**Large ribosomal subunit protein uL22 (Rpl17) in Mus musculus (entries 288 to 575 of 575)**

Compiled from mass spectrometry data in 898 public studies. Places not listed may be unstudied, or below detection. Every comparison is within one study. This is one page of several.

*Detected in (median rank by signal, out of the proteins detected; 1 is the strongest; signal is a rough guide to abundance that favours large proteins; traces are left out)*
spleen T cells | rank 750 of 3300 (1 study)
quadriceps muscle | rank 730 of 3100 (3 studies, 470 to 1100)
lens fiber cells | rank 630 of 2300 (1 study)
brown adipose tissue | rank 820 of 3800 (12 studies, middle half 600 to 940)
cornea (Mus musculus with Homo sapiens) | rank 380 of 830 (1 study)
neocortex | rank 970 of 5100 (1 study)
suprachiasmatic nucleus | rank 520 of 1500 (1 study)
mixed forebrain culture | rank 780 of 3300 (1 study)
brain | rank 960 of 5100 (43 studies, middle half 670 to 1400)
skin fibroblasts | rank 1000 of 5400 (1 study)
aorta | rank 820 of 3600 (5 studies, 550 to 1500)
prefrontal cortex | rank 1000 of 5600 (4 studies, 910 to 1400)
1-cell embryo | rank 700 of 2500 (1 study)
intestine | rank 1100 of 6000 (4 studies, 370 to 1600)
sciatic nerve | rank 1100 of 5500 (6 studies, 480 to 1700)
urine | rank 300 of 430 (1 study)
lung neutrophils | rank 910 of 4000 (2 studies, 860 to 960)
cecal submucosal edema | rank 680 of 2100 (1 study)
monocytic MDSCs | rank 660 of 1900 (1 study)
liver endothelial cells | rank 980 of 4100 (1 study)
cortico-hippocampal neurons | rank 940 of 3800 (1 study)
aortic arch | rank 680 of 1900 (2 studies, 610 to 750)
hypothalamus | rank 970 of 3900 (9 studies, middle half 850 to 1100)
cerebral microvessels | rank 740 of 2300 (1 study)
TtT/GF cells | rank 700 of 2000 (1 study)
superior mesenteric artery | rank 780 of 2400 (1 study)
frontal cortex | rank 1000 of 4200 (1 study)
visceral adipose tissue | rank 1300 of 6300 (2 studies, 1000 to 1500)
hippocampal slice culture | rank 680 of 1800 (1 study)
MH22a cells | rank 1300 of 6300 (1 study)
trachea | rank 590 of 1300 (1 study)
hippocampus | rank 1100 of 4100 (41 studies, middle half 770 to 1300)
triceps brachii muscle | rank 750 of 2000 (1 study)
cortical cultures | rank 1100 of 4200 (1 study)
ventral tegmental area | rank 970 of 3200 (1 study)
cortical cultures (Mus musculus with Human alphaherpesvirus 1) | rank 1100 of 4100 (1 study)
skeletal muscle fibers | rank 710 of 1700 (2 studies, 360 to 1100)
subcutaneous adipose tissue | rank 1400 of 6200 (2 studies, 1100 to 1600)
tail tendon | rank 850 of 2300 (1 study)
striatum | rank 1300 of 5100 (7 studies, 310 to 1800)
lacrimal gland | rank 680 of 1500 (1 study)
cochlea | rank 710 of 1500 (1 study)
saliva | rank 960 of 2700 (1 study)
spinal cord | rank 1100 of 3400 (4 studies, 420 to 1300)
heart left ventricle | rank 1000 of 2900 (7 studies, 450 to 1200)
muscle | rank 1100 of 3500 (2 studies, 690 to 1500)
metaphase II oocytes | rank 770 of 1600 (1 study)
heart infarct border zone | rank 1000 of 2900 (1 study)
intestinal smooth muscle | rank 600 of 960 (1 study)
2-cell embryo | rank 930 of 2200 (1 study)
mini-oocytes | rank 1600 of 6000 (1 study)
cone photoreceptors | rank 680 of 1100 (1 study)
olfactory bulb | rank 1200 of 3200 (2 studies, 530 to 1800)
synovial fluid | rank 920 of 2000 (1 study)
thalamus | rank 2000 of 8800 (1 study)
sperm | rank 1400 of 4200 (3 studies, 1000 to 1800)
astrocytes | rank 1800 of 6800 (2 studies, 1700 to 1900)
full-grown oocytes | rank 1300 of 3200 (2 studies, 510 to 2000)
gonadal white adipose tissue | rank 730 of 1000 (1 study)
activated CD4+ T cells | rank 1700 of 4600 (2 studies, 1000 to 2300)
peripheral nerve | rank 1400 of 2900 (1 study)
peritoneal mast cells | rank 1700 of 4700 (1 study)
cerebrospinal fluid | rank 1200 of 2000 (2 studies, 1100 to 1300)
nucleus accumbens | rank 1600 of 3600 (2 studies, 970 to 2300)
aortic root | rank 1300 of 2400 (1 study)
medial prefrontal cortex | rank 1400 of 2400 (1 study)
dentate gyrus | rank 1900 of 3800 (2 studies, 1200 to 2500)
cortical thymic epithelial cells | rank 1800 of 2900 (1 study)
nucleus pulposus | rank 2600 of 4300 (1 study)

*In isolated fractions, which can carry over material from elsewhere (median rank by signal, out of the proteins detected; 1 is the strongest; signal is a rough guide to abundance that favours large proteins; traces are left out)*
brain microvessels, microvascular fragments | rank 35 of 9100 (1 study)
neocortex, polysomes | rank 33 of 2000 (1 study)
embryonic stem cells, mitotic chromosomes | rank 43 of 3100 (1 study)
liver, nuclear extract | rank 76 of 6500 (1 study)
MC3T3-E1 cells, matrix vesicles | rank 40 of 1600 (1 study)
neocortex, 80S ribosomes | rank 50 of 2200 (1 study)
embryonic tissues, ribosomes | rank 28 of 570 (1 study)
B16-F10 cells, protein aggregates | rank 44 of 1400 (1 study)
frontal cortex, synaptosomes | rank 86 of 3000 (1 study)
Engelbreth-Holm-Swarm sarcoma, extracellular matrix | rank 64 of 1600 (1 study)
embryonic stem cells, ribosome-associated proteins | rank 43 of 730 (1 study)
C2C12 cells, cytoplasm | rank 140 of 6900 (1 study)
pluripotent stem cells, chromatin | rank 130 of 5600 (1 study)
stem cells, chromatin | rank 120 of 4300 (1 study)
induced regulatory T cells, cell surface | rank 88 of 2400 (1 study)
J774 macrophages, light membranes | rank 100 of 3100 (1 study)
GT1-7 cells, mitochondria | rank 110 of 3400 (1 study)
testis, 80S ribosomes | rank 81 of 1400 (1 study)
bone marrow, cytoplasm | rank 200 of 7300 (1 study)
macrophages, ribosomes | rank 88 of 1400 (1 study)
embryonic stem cells, ribosome pellet | rank 65 of 730 (1 study)
kidney, nuclear extract | rank 200 of 7200 (1 study)
embryonic stem cells, cytosol | rank 150 of 3300 (1 study)
forebrain, ribosome-enriched fraction | rank 56 of 400 (1 study)
bone marrow-derived dendritic cells, phagosomes | rank 140 of 2300 (1 study)
hepatic stellate cells, cytosol | rank 160 of 3100 (1 study)
cortical neuron soma, soma | rank 240 of 5800 (1 study)
leptotene/zygotene spermatocytes, chromatin | rank 130 of 1700 (1 study)
GT1-7 cells, light organelle pellet | rank 190 of 3500 (1 study)
RAW264.7 osteoclast-like cells, extracellular vesicles | rank 78 of 610 (1 study)
embryonic stem cells, acid-extracted histones | rank 110 of 1200 (1 study)
lung, nuclear extract | rank 280 of 7400 (1 study)
iKras PDAC cells, OOPS organic phase | rank 170 of 2600 (1 study)
liver, post-nuclear supernatant | rank 210 of 3800 (1 study)
adipocytes, extracellular vesicles | rank 150 of 1800 (1 study)
embryonic stem cells, nucleus | rank 230 of 4200 (3 studies, 89 to 380)
mesothelial cells, membranes | rank 280 of 6000 (1 study)
brown adipocytes, mitochondria | rank 210 of 3200 (1 study)
pachytene/diplotene/diakinesis spermatocytes, chromatin | rank 180 of 2000 (1 study)
mesothelial cells, cytosol | rank 260 of 4200 (1 study)
brain endothelial cells, extracellular vesicles | rank 290 of 4900 (1 study)
small intestinal epithelial cells, cytosol | rank 290 of 4900 (1 study)
C2C12 cells, nucleus | rank 320 of 5800 (1 study)
inferior colliculus, synaptosome-enriched P2 fraction | rank 290 of 4700 (1 study)
RAW264.7 cells, exosomes | rank 120 of 790 (1 study)
MH-S cells, extracellular vesicles | rank 280 of 4300 (1 study)
skeletal muscle, insoluble fraction | rank 200 of 1800 (1 study)
Neuro-2a cells, soluble fraction | rank 170 of 1300 (1 study)
liver, mitochondria | rank 230 of 2300 (4 studies, 130 to 410)
4T1 cells, extracellular vesicles | rank 160 of 1100 (1 study)
kidney, ribosomes | rank 86 of 310 (1 study)
RAW264.7 cells, extracellular vesicles | rank 150 of 930 (1 study)
Neuro-2a cells, insoluble fraction | rank 140 of 800 (1 study)
heart, decellularized extracellular matrix | rank 260 of 2600 (1 study)
gonadal white adipocytes, culture medium | rank 430 of 6900 (1 study)
splenic dendritic cells, intracellular compartment | rank 200 of 1500 (1 study)
liver, cytoplasm | rank 440 of 6600 (1 study)
small intestinal epithelial cells, membranes | rank 450 of 6400 (1 study)
T-cell blasts, exosomes | rank 320 of 3100 (1 study)
E0771 LM2 cells, plasma membrane | rank 330 of 3300 (1 study)
cortical neurons, membranes | rank 260 of 1900 (1 study)
bone marrow neutrophils, neutrophil extracellular traps | rank 410 of 4600 (1 study)
C2C12 myotubes, culture medium | rank 210 of 1200 (1 study)
bone marrow, membranes | rank 560 of 8500 (1 study)
brain, pericentric heterochromatin | rank 320 of 2800 (1 study)
embryonic fibroblasts, chromatin gradient fraction 2 | rank 270 of 1900 (1 study)
retina photoreceptor segments, photoreceptor segments | rank 350 of 3000 (1 study)
hepatic stellate cells, membranes | rank 400 of 3900 (1 study)
tail tendon, high salt/SDS extract | rank 220 of 1100 (1 study)
iKras PDAC cells, RNA-bound proteins (OOPS interface) | rank 310 of 2200 (1 study)
cerebral cortex, cytosol | rank 610 of 8200 (1 study)
heart left ventricle, soluble fraction | rank 420 of 3800 (1 study)
embryonic stem cells, chromatin | rank 420 of 3400 (6 studies, 150 to 1000)
B16-F10 cells, extracellular vesicles | rank 280 of 1500 (1 study)
cancer-associated fibroblasts, culture medium | rank 430 of 3400 (1 study)
B16-F1 cells, extracellular vesicles | rank 280 of 1500 (1 study)
embryonic fibroblasts, membranes | rank 460 of 3700 (1 study)
pancreas, extracellular matrix-enriched fraction | rank 270 of 1200 (1 study)
pancreas, soluble fraction | rank 490 of 4000 (1 study)
hippocampus, cytosol | rank 680 of 7800 (1 study)
brain, nucleus | rank 440 of 3100 (1 study)
primary hepatocytes, insoluble fraction | rank 370 of 2200 (1 study)
bone marrow neutrophils, neutrophil extracellular traps (Mus musculus with SFTS virus) | rank 520 of 4200 (1 study)
cytotoxic T cells, culture medium | rank 260 of 1000 (1 study)
retina outer nuclear layer, outer nuclear layer | rank 460 of 3200 (1 study)
hepatocytes, culture medium | rank 300 of 1400 (1 study)
brain endothelial cells, culture medium | rank 380 of 2000 (1 study)
liver, pericentric heterochromatin | rank 390 of 2100 (1 study)
intestinal organoids, mitochondria | rank 440 of 2700 (1 study)
primary hepatocytes, culture medium | rank 460 of 2900 (1 study)
dermal microvascular endothelial cells, extracellular vesicles | rank 500 of 3300 (1 study)
B16-F1R2 cells, extracellular vesicles | rank 340 of 1500 (1 study)
tail tendon, soluble fraction | rank 440 of 2600 (1 study)
embryonic fibroblasts, chromatin gradient fraction 4 | rank 380 of 1900 (1 study)
hippocampus, soluble fraction | rank 340 of 1500 (1 study)
cytotoxic T cells, extracellular vesicles | rank 350 of 1500 (1 study)
liver, membranes | rank 540 of 3500 (1 study)
embryonic fibroblasts, chromatin gradient fraction 3 | rank 290 of 990 (1 study)
liver, nucleus | rank 480 of 2800 (1 study)
primary myoblasts, cytoplasm | rank 570 of 3800 (1 study)
epiblast stem cells, chromatin | rank 600 of 4000 (1 study)
lung, soluble fraction | rank 420 of 1900 (1 study)
splenic dendritic cells, plasma membrane | rank 360 of 1400 (1 study)
prostate dorsolateral lobe, extracellular matrix | rank 340 of 1200 (1 study)
9091 pancreatic cancer cells, culture medium | rank 530 of 2700 (1 study)
heart, mitochondria | rank 440 of 1700 (3 studies, 340 to 820)
brain, extracellular vesicles | rank 510 of 2300 (2 studies, 240 to 780)
T-cell blasts, T-cell immunological synaptosomes | rank 620 of 3300 (1 study)
8661 pancreatic cancer cells, culture medium | rank 550 of 2600 (1 study)
intestine, integral membranes | rank 480 of 1900 (1 study)
spleen, integral membranes | rank 520 of 2200 (1 study)
heart, membranes | rank 690 of 3800 (2 studies, 310 to 1100)
embryonic stem cells, nuclear extract | rank 640 of 3200 (2 studies, 500 to 790)
skeletal muscle, soluble fraction | rank 630 of 3100 (1 study)
lung, insoluble fraction | rank 510 of 2000 (1 study)
spinal cord, insoluble fraction | rank 720 of 3800 (1 study)
brown adipose tissue, mitochondria | rank 770 of 4300 (1 study)
hippocampus, autophagic vesicles | rank 510 of 1800 (1 study)
cerebral cortex, synaptosomes | rank 1100 of 8100 (1 study)
MC38 cells, culture medium | rank 520 of 1800 (1 study)
SCLC cells, extracellular vesicles | rank 600 of 2300 (1 study)
forebrain excitatory neurons, nucleus | rank 590 of 2100 (1 study)
hippocampus, synaptosomes | rank 810 of 4000 (4 studies, 480 to 1400)
hippocampus, P2 membrane fraction | rank 720 of 2900 (1 study)
brain, synaptic vesicles | rank 750 of 3100 (1 study)
early differentiated embryonic stem cells, chromatin | rank 940 of 4200 (1 study)
prefrontal cortex, synaptic membranes | rank 800 of 3100 (1 study)
astrocytes, culture medium | rank 870 of 3400 (1 study)
retina, membranes | rank 970 of 4200 (1 study)
cerebellum, synaptic membranes | rank 860 of 3000 (1 study)
brain, synaptoneurosomes | rank 1200 of 4300 (1 study)
striatum, synaptosomes | rank 1600 of 7800 (1 study)
cerebral cortex, synaptoneurosomes | rank 2400 of 8600 (1 study)

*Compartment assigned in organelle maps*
60s ribosomal subunit | E14TG2a cells
60S ribosome | E14TG2a cells

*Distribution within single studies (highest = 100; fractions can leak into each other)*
blastocyst 100, morula 43, metaphase II oocytes 28, germinal vesicle oocytes 23, down to 4-cell embryo 18
liver 100, kidney 56, brain 40
thymus 100, spleen 74, lung 20, kidney 20
blastocyst 100, morula 52, 8-cell embryo 35, MII oocytes 27, down to late 2-cell embryo 17
liver 100, kidney 52, brain 30
bone marrow 100, spleen 86, liver 78, small intestine 60, down to skeletal muscle 23
paw skin 100, dorsal root ganglion 88, sciatic nerve 25, dorsal spinal cord 21
fractions of neural stem cells: cytosol 100, whole 56, nucleus 20
fractions of 4T1 cells: small extracellular vesicles 100, 2800 g pellet 90, large extracellular vesicles 72, blebbisomes 16, down to motile vesicles 3

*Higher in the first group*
mouse oocytes and preimplantation embryos | 8-cell embryo vs 4-cell embryo | 1.9× (n=3)
aorta arch of adult male Ldlr-/- mice | high-fat diet vs normal chow diet | 2.4× (n=5)
primary B cells from mouse lymph nodes, activated in culture | LPS + IL-4 stimulation vs naive | 2.5× (n=3)
primary B cells from mouse lymph nodes | activated vs naive | 3.1× (n=3)
CD19+ B cells sorted from lymph nodes of adult C57BL/6 mice | LPS and IL-4 (24 h) vs naive | 2.4× (n=3)
splenic CD23+ B cells from mice, purified and stimulated in vitro | TLR9 ligand added vs none, in wild-type B cells stimulated with anti-IgM and anti-CD40 | 1.4× (n=4)
splenic CD23+ B cells from mice, purified and stimulated in vitro | TLR9 ligand added vs none, in Rock1 knockout B cells stimulated with anti-IgM and anti-CD40 | 1.5× (n=4)
B cells purified from lymph nodes of adult C57BL/6 mice | anti-CD40 (40 h) vs naive | 2.1× (n=3)
B cells purified from lymph nodes of adult C57BL/6 mice | anti-CD40 + IL-4 (40 h) vs naive | 2.3× (n=3)
B cells purified from lymph nodes of adult C57BL/6 mice | anti-IgM (40 h) vs naive | 3.2× (n=3)
B cells purified from lymph nodes of adult C57BL/6 mice | anti-IgM + anti-CD40 (40 h) vs naive | 3.1× (n=3); this study has 2 more such comparisons
blastocysts from C57BL/6J female x PWK/PhJ male mice, cultured in vitro from 8-cell embryos vs full-grown oocytes of C57BL/6J female mice | blastocyst vs full-grown oocyte | 5.4× (n=2)
single pre-implantation mouse embryos | mTOR inhibitor (2 days) vs normal E4.5 | 1.8× (n=5)
flow-sorted bone marrow neutrophils of adult mice | Candida albicans infection (5 days) vs PBS injection | 1.9× (n=3)
cochleae of male BALB/c mice vs cochleae of adult male BALB/c mice | neonatal vs normal-hearing adult | quantified only in Neonate (n=3)
decellularized extracellular matrix of colon from mice | DSS colitis day 80 vs healthy | 1.6× (n=5)
corpus callosum of mice | lysolecithin lesion at 7 dpi vs no injection | 1.9× (n=4)
ribosome-associated proteins enriched by RAPIDASH from mouse E14 embryonic stem cells vs ribosome-containing sucrose cushion pellet from mouse E14 embryonic stem cells | RAPIDASH eluate vs sucrose cushion pellet | 1.5× (n=3)
medium conditioned for 24 h by gonadal white adipose tissue adipocytes from high-fat-diet-fed mice | medium from Atg7 knockout adipocytes vs medium from wild type adipocytes, both on high-fat diet | 1.6× (n=4)
heart tissue of mice | heterozygous Chchd10 mutant knock-in vs wild type | 1.6× (n=4)
immortalized mouse macrophages (wild type) | LPS (6 h) vs untreated | 1.6× (n=3)
immortalized mouse macrophages with CRISPR MARCKS knockout | LPS (6 h) vs untreated, in MARCKS knockout cells | 2× (n=3)
immortalized mouse macrophages with CRISPR MARCKS knockout | LPS (24 h) vs untreated, in MARCKS knockout cells | 1.6× (n=3)
intestinal epithelial cells isolated from the colon of mice | wild-type Citrobacter rodentium infection vs uninfected | 1.4× (n=2)
mitochondria isolated from liver of adult C3H/HeJ mice | DEN-induced tumor vs nontumor tissue of DEN-treated mice | 1.6× (n=9)
liver of BALB/c nude mice | SEKI melanoma xenograft cachexia vs tumour-free controls, females | 1.3× (n=2)
lungs of adult mice with doxycycline-inducible Nedd4-2 deletion in lung epithelial cells and littermate controls | Nedd4-2 conditional knockout vs control, both on vehicle food | 1.6× (n=8)
lung tissue of mice | bleomycin vs saline, in Vcan heterozygous mice | 1.5× (n=3)
cultured primary mouse mast cells | IgE and IL-4 vs untreated | 1.5× (n=4)
CD11b-positive microglia isolated from cerebrum of mice | APP NL-G-F knock-in vs wild type, 12 months old | 1.9× (n=3)
oocyte-like cells (mini-oocytes) induced in culture from mouse embryonic stem cells vs fully grown oocytes collected from ovaries of mice | 4F mini-oocytes (day 21) vs in vivo fully grown oocytes | 1.6× (n=3)
mouse oocytes and pre-implantation embryos, zona pellucida removed | morula vs 8-cell embryo | quantified only in Morula (n=2)
naive CD4+ T cells purified from spleens of mice | 24 h activation with anti-CD3/CD28 vs resting, young mice | 2× (n=3)
right ventricle of mice | Pkp2 conditional knockout vs control | 1.5× (n=5)
sperm from the cauda epididymis of 8-week-old male mice | Tmem232 knockout vs wild type | 1.9× (n=3)

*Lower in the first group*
conditioned medium of lethally irradiated mouse 3T3-J2 fibroblast feeder cells | low-quality vs standard-quality feeder layer, medium at 16 h | 1.5× (n=3)
secreted proteins in concentrated culture supernatant of mouse 9091 pancreatic cancer cells | trametinib plus nintedanib (3 days) vs untreated | 2× (n=3)
secreted proteins in concentrated culture supernatant of mouse 9091 pancreatic cancer cells | trametinib plus nintedanib (7 days) vs untreated | 1.9× (n=3)
bone marrow-derived macrophages from C57BL/6 mice differentiated in culture with M-CSF | PGN4.9 nanoadjuvant vs no nanoadjuvant, in IL-4-polarised macrophages | 2.4× (n=3)
brain of C57BL/6J mice | 4 weeks vs 1 week of age | 1.6× (n=9)
cultured mouse cells with mutant ZNG1 vs cultured mouse cells with wild-type ZNG1 | ZNG1 mutant vs wild type, both with Beng50 | 2.1× (n=4)
chromatin purified by SPACE from 46C mouse embryonic stem cells | 2i + LIF medium vs serum + LIF medium | 1.6× (n=2)
neutrophils differentiated from mouse Hoxb8 cells for 4 days vs mouse Hoxb8 cell-derived progenitors, before differentiation | day 4 neutrophils vs day 0 progenitors, control cells | 2× (n=3)
cytoplasmic fraction of livers from 3-month-old C57BL/6 mice | hepatocyte-specific Atg7 knockout vs control | 1.6×
lungs of adult mice with doxycycline-inducible Nedd4-2 deletion in lung epithelial cells and littermate controls | pirfenidone vs vehicle in Nedd4-2 conditional knockout mice | 1.5× (n=8)
matrix vesicles isolated from extracellular matrix of MC3T3-E1 mouse osteoblast cultures | day 21 vs day 7 of osteogenic differentiation | 3.5× (n=3)
neocortex lysate of CD-1 mice | E15.5 vs E14 | 1.6× (n=3)
primary hepatocytes isolated from liver of adult male C57BL/6NTac mice and 2D-cultured vs liver of adult male C57BL/6NTac mice | 24 h 2D culture of primary hepatocytes vs whole liver | 1.9× (n=8)
sorted blood reticulocytes of mice | Maea conditional knockout vs wild type | 1.3× (n=3)
back skin of mice | old vs young | 1.6× (n=4)

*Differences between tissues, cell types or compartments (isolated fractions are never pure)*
extracellular vesicles from mouse 4T1 breast cancer cells | MoVes vs small EVs | 30× lower (n=3)
extracellular vesicles from mouse 4T1 breast cancer cells | MoVes vs large EVs | 28× lower (n=3)
Mus musculus | brain capillary fraction vs whole brain lysate | 1.8× higher (n=4)
Mus musculus | isolated brain endothelial cells vs full brain tissue | 2.1× higher (n=4)
Mus musculus | dorsal spinal cord vs dorsal root ganglia | 4.1× lower (n=6)
laser-capture microdissected regions of mouse small intestine | crypt region (Paneth cell-enriched) vs smooth muscle | 2.9× higher (n=3)
Mus musculus | kidney vs brain | 1.7× higher (n=2)
Mus musculus nuclear extract | kidney vs liver, ZT4 | 2.3× lower (n=3)
Mus musculus nuclear extract | kidney vs liver, ZT7 | 2.8× lower (n=3)
Mus musculus nuclear extract | kidney vs liver, ZT10 | 2.8× lower (n=3)
Mus musculus | liver vs kidney | 1.3× higher (n=4)
Mus musculus | liver vs brain | 2.5× higher (n=2)
Mus musculus | liver vs brain | 3.3× higher (n=2)
Mus musculus nuclear extract | lung vs liver, ZT7 | 6.1× lower (n=3)
Mus musculus nuclear extract | lung vs liver, ZT10 | 3.2× lower (n=3)
mouse neural stem cells | nucleus vs whole cell input | 2.7× lower (n=4)
mouse neural stem cells | nucleus vs cytosol | 5.1× lower (n=4)
Mus musculus | sorted mast cells vs total peritoneal exudate cells | 4.4× lower (n=6)
Mus musculus | pDC vs cDC1 | 1.7× lower (n=4)
Mus musculus | preCFU-E vs preMegE, both wild type | 1.8× higher (n=3)
Mus musculus | outer nuclear layer vs photoreceptor segments, in control mice | 1.6× lower (n=6)
Mus musculus T-cell blasts | TIS vs parental cell lysate | 3× lower (n=3)
Mus musculus T-cell blasts | exosomes vs parental cell lysate | 1.5× lower (n=3)

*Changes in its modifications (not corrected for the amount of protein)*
S142 phosphorylation (Q9CPR4): mouse 3T3-L1 adipocytes differentiated in culture | TNF vs untreated, both insulin-stimulated | 3.5× lower (n=4)
S5 phosphorylation (Q9CPR4): cultured primary cortical neurons from mouse embryos, transduced with lentivirus | Slk shRNA knockdown vs control lentivirus | 1.7× lower (n=5)